## Homo sapiens Alpha-L-iduronidase (IDUA) (entries 1 to 160 of 320)

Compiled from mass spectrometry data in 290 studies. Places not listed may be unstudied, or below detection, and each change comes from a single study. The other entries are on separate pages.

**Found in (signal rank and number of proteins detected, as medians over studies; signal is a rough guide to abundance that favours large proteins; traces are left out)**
  cultured adipocytes | no. 670 of 6000 (1 study)
  retinal pigment epithelium | no. 820 of 7100 (1 study)
  choroid plexus organoids | no. 830 of 6300 (1 study)
  prostate cancer organoids | no. 1100 of 7100 (1 study)
  bone marrow plasma cells | no. 940 of 4900 (2 studies, 720 to 1200)
  synovial fibroblasts | no. 1100 of 6000 (1 study)
  astrocytes | no. 1200 of 5600 (1 study)
  MDA-MB-415 cells | no. 1000 of 4000 (1 study)
  valve interstitial cells | no. 1400 of 7600 (1 study)
  astrocytes (Homo sapiens with Human immunodeficiency virus 1 with Severe acute respiratory syndrome coronavirus 2) | no. 1200 of 5600 (1 study)
  bronchoalveolar lavage fluid | no. 750 of 2000 (1 study)
  diffuse intrinsic pontine glioma cells | no. 1000 of 3300 (1 study)
  astrocytes (Homo sapiens with Severe acute respiratory syndrome coronavirus 2) | no. 1300 of 5600 (1 study)
  ARPE-19 cells | no. 1600 of 8300 (1 study)
  tear fluid | no. 880 of 2400 (3 studies, 660 to 1700)
  bone marrow mesenchymal stromal cells | no. 1300 of 4800 (2 studies, 1200 to 1300)
  iPSC-derived retinal pigment epithelium | no. 1600 of 7600 (1 study)
  iPSC-derived microglia | no. 1600 of 6700 (2 studies, 500 to 2600)
  iPSC-derived astrocytes | no. 1600 of 6800 (4 studies, 740 to 3200)
  blood outgrowth endothelial cells | no. 1900 of 8300 (1 study)
  cardiac endothelial cells | no. 1900 of 8400 (1 study)
  semen | no. 750 of 1300 (2 studies, 380 to 1100)
  brown adipocytes | no. 1200 of 3100 (1 study)
  cerebral organoids | no. 1800 of 6800 (3 studies, 530 to 3000)
  dermal fibroblasts | no. 1600 of 5700 (5 studies, 1200 to 3300)
  adipose tissue mast cells | no. 1200 of 3000 (1 study)
  skin mast cells | no. 1200 of 2900 (1 study)
  lentoid bodies | no. 2100 of 8700 (1 study)
  patient-derived tumoroids | no. 1800 of 6600 (1 study)
  aortic valve | no. 1400 of 3800 (1 study)
  stem cell-derived islets | no. 1600 of 4700 (1 study)
  adrenal gland | no. 2000 of 6900 (2 studies, 1900 to 2000)
  endothelial colony forming cells | no. 2200 of 8300 (1 study)
  HFF-1 cells (Homo sapiens with Monkeypox virus) | no. 1400 of 3000 (1 study)
  AML blasts | no. 1900 of 5800 (2 studies, 1800 to 2000)
  induced hepatocytes | no. 1900 of 5900 (1 study)
  liver endothelial cells | no. 2400 of 8400 (1 study)
  articular chondrocytes | no. 2200 of 7200 (1 study)
  sputum | no. 1200 of 2000 (1 study)
  midbrain organoids | no. 2100 of 6300 (1 study)
  Merkel cell carcinoma xenograft tumor (Homo sapiens with Mus musculus) | no. 2700 of 11000 (1 study)
  peripheral blood leukocytes | no. 1700 of 4100 (1 study)
  adipocytes | no. 1500 of 3000 (1 study)
  myotubes | no. 1900 of 4800 (1 study)
  iPSC-derived cardioids | no. 1900 of 4600 (1 study)
  breast tumor | no. 2300 of 6700 (1 study)
  leukemic stem/progenitor cells | no. 2500 of 7800 (1 study)
  mesangial cells | no. 2300 of 6800 (1 study)
  neutrophils | no. 1500 of 2900 (1 study)
  kidney endothelial cells | no. 2600 of 8500 (1 study)
  lung | no. 2800 of 9800 (2 studies, 2300 to 3400)
  peripheral blood leukemia cells | no. 2200 of 5600 (3 studies, 2100 to 3400)
  lung endothelial cells | no. 2700 of 8500 (1 study)
  coronary artery endothelial cells | no. 2100 of 4800 (2 studies)
  HFF-1 cells | no. 2200 of 5400 (3 studies, 1600 to 4400)
  3D bone model | no. 1800 of 3300 (1 study)
  hepatocyte-like cells | no. 1700 of 3300 (1 study)
  TT cells | no. 2800 of 8100 (1 study)
  skin | no. 1700 of 3200 (2 studies, 450 to 3000)
  platelets | no. 1800 of 3300 (2 studies, 1700 to 1900)
  peripheral blood AML blasts | no. 2400 of 5500 (1 study)
  iPSC-derived macrophages | no. 3000 of 9100 (1 study)
  urine | no. 1500 of 2300 (3 studies, 1300 to 1700)
  iPSC-derived midbrain dopaminergic neurons | no. 2700 of 6800 (2 studies, 1500 to 3900)
  AML cells | no. 2500 of 6000 (3 studies, 1900 to 4200)
  HUVEC | no. 3000 of 8500 (3 studies, 2400 to 4600)
  hepatic stellate cells | no. 2600 of 6400 (1 study)
  pancreatic β-like cell spheroids | no. 1600 of 2400 (1 study)
  HFF-1 cells (Homo sapiens with Human betaherpesvirus 5) | no. 2400 of 5100 (1 study)
  umbilical vein endothelial cells | no. 2500 of 5600 (2 studies, 2200 to 2800)
  myospheres | no. 1700 of 2500 (1 study)
  exocrine pancreas | no. 2600 of 5800 (2 studies)
  nasal epithelium ALI culture (Homo sapiens with Severe acute respiratory syndrome coronavirus 2) | no. 2200 of 4300 (1 study)
  iPSC-derived endothelial cells | no. 2800 of 6700 (1 study)
  nasal epithelium ALI culture | no. 2200 of 4300 (1 study)
  cartilage chondrocytes | no. 1900 of 3100 (1 study)
  head and neck squamous cell carcinoma tumor | no. 3300 of 9200 (1 study)
  blood neutrophils | no. 2200 of 4100 (5 studies, 890 to 2900)
  foreskin fibroblasts | no. 3000 of 7200 (1 study)
  pancreas | no. 2800 of 6200 (1 study)
  fibroblasts (Homo sapiens with Human betaherpesvirus 5) | no. 3000 of 6900 (1 study)
  aortic endothelial cells | no. 3400 of 8600 (1 study)
  skeletal muscle myotubes | no. 2100 of 3300 (1 study)
  Capan-2 cells | no. 2500 of 4900 (1 study)
  HFFF2 cells | no. 3000 of 6700 (1 study)
  internal thoracic artery endothelial cells | no. 2000 of 3000 (1 study)
  colon | no. 2800 of 5800 (2 studies, 1300 to 4300)
  synovial membrane | no. 3100 of 7000 (1 study)
  melanoma | no. 3200 of 7300 (3 studies, 3000 to 4900)
  pancreatic duct-like organoids | no. 2700 of 5200 (2 studies, 1500 to 3900)
  IMR-90 cells | no. 3300 of 7500 (1 study)
  skin fibroblasts | no. 2600 of 4500 (5 studies, 1800 to 5200)
  patient-derived glioblastoma cells | no. 2500 of 4100 (1 study)
  cardiac organoids | no. 2800 of 5200 (2 studies, 1100 to 4500)
  myoblasts (Homo sapiens with Zika virus) | no. 2200 of 3300 (1 study)
  rectal cancer | no. 2500 of 4000 (1 study)
  pancreatic tumor | no. 3600 of 8200 (2 studies, 3100 to 4000)
  acute myeloid leukemia cells | no. 2600 of 4300 (1 study)
  lung tumor | no. 3300 of 6800 (2 studies, 2800 to 3800)
  fibroblasts | no. 3000 of 5700 (4 studies, 2700 to 5100)
  HFF cells infected with parasites (Toxoplasma gondii with Homo sapiens) | no. 2600 of 4000 (1 study)
  myoblasts | no. 2300 of 3400 (1 study)
  A549 cells | no. 3500 of 7700 (4 studies, 2900 to 5900)
  kidney tubular epithelial cells | no. 3900 of 9200 (1 study)
  enteroids | no. 3300 of 6300 (1 study)
  THP-1 macrophages | no. 3100 of 5600 (1 study)
  urinary bladder | no. 2800 of 4600 (1 study)
  BT-474 cells | no. 2900 of 4800 (1 study)
  pancreatic islets | no. 3200 of 5800 (2 studies)
  ovarian tumor | no. 3800 of 8100 (2 studies, 3600 to 4000)
  brain | no. 3400 of 6300 (1 study)
  cortical organoids | no. 3200 of 5500 (2 studies, 2200 to 4200)
  CD34+ hematopoietic stem/progenitor cells | no. 3600 of 7000 (1 study)
  intestinal epithelial cell monolayers | no. 3200 of 5500 (1 study)
  granulosa cells | no. 3300 of 5700 (1 study)
  microglia | no. 3700 of 7200 (1 study)
  subcutaneous adipose tissue | no. 2700 of 3900 (1 study)
  brain endothelial cells | no. 4000 of 8500 (1 study)
  liver metastasis | no. 3700 of 7000 (1 study)
  TEX cells | no. 3600 of 6800 (1 study)
  MCF-7 cells | no. 3400 of 5900 (7 studies, 1200 to 5000)
  dental pulp stem cells | no. 2900 of 4400 (1 study)
  medulloblastoma tumor | no. 4000 of 8300 (1 study)
  T47D cells | no. 3100 of 4800 (1 study)
  MCF7 and T47D cells | no. 3900 of 7400 (1 study)
  BT-549 cells | no. 3100 of 4800 (1 study)
  DAOY cells | no. 3800 of 7000 (1 study)
  mesenchymal stem cells | no. 3800 of 6800 (3 studies, 1900 to 4000)
  white matter | no. 3800 of 6900 (1 study)
  carotid atherosclerotic plaque | no. 3000 of 4400 (1 study)
  iPSC-derived astrocytes (Homo sapiens with JC polyomavirus) | no. 4000 of 7600 (1 study)
  monocyte-derived macrophages | no. 3500 of 5800 (3 studies, 3200 to 4100)
  jejunal enteroids | no. 3800 of 6700 (1 study)
  U251 cells | no. 3500 of 5400 (1 study)
  thoracic aorta | no. 3900 of 6800 (1 study)
  LGG275 astrocytoma cells | no. 3500 of 5300 (1 study)
  THP-1 cells | no. 3800 of 6200 (1 study)
  colorectal tumor | no. 4800 of 10000 (1 study)
  hepatocytes | no. 3400 of 5100 (1 study)
  H4 cells | no. 3500 of 5100 (1 study)
  colon organoids | no. 3500 of 5100 (2 studies, 2200 to 4700)
  liver spheroids | no. 3800 of 5900 (1 study)
  colorectal cancer organoids | no. 3900 of 6400 (1 study)
  colon goblet cells | no. 4000 of 6800 (1 study)
  medulloblastoma | no. 4300 of 7700 (2 studies, 4000 to 4700)
  MV4-11 cells | no. 4300 of 7400 (3 studies, 2500 to 5500)
  liver | no. 3600 of 5300 (3 studies, 2500 to 4400)
  Ishikawa cells | no. 4100 of 6800 (1 study)
  skin tumor | no. 4000 of 6500 (1 study)
  LNCaP AI cells | no. 4100 of 6700 (1 study)
  HFFF-TERT fibroblasts (Homo sapiens with Human betaherpesvirus 5) | no. 4200 of 7000 (2 studies, 4100 to 4300)
  anterior lens capsule | no. 3700 of 5500 (1 study)
  brain organoids (Homo sapiens with Oropouche virus) | no. 3700 of 5200 (1 study)
  exocrine pancreas parenchyma | no. 3900 of 5900 (1 study)
  iPSC-derived cardiomyocytes | no. 4800 of 8800 (2 studies, 2800 to 6700)
  proximal tubular epithelial cells | no. 4100 of 6400 (1 study)
  pancreatic cancer cells | no. 3900 of 5900 (2 studies, 2500 to 5300)
  low-grade serous ovarian carcinoma cell lines | no. 3800 of 5500 (1 study)
  LS180 cells | no. 5400 of 11000 (1 study)
  peripheral blood mononuclear cells | no. 4100 of 6300 (3 studies, 3300 to 4200)